Title: Homo sapiens PBEF1, Pre-B-cell colony enhancing factor 1, isoform CRA_a

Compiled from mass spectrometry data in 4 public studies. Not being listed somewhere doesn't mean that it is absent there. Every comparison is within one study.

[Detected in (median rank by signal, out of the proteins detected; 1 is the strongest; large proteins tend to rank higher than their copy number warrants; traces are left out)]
  T2 cells: #940 of 4700 (1 study)
  craniopharyngioma: #1100 of 5300 (1 study)

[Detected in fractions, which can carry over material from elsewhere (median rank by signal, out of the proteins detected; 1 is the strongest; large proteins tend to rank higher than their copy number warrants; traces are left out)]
  Man-13 embryonic stem cells, culture medium: #670 of 2300 (1 study)

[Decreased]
  surface proteins of human monocyte-derived macrophages differentiated in culture from CD14+ blood monocytes | interleukin-4 (M2a polarisation) vs M-CSF-only control | 1.8× (n=2)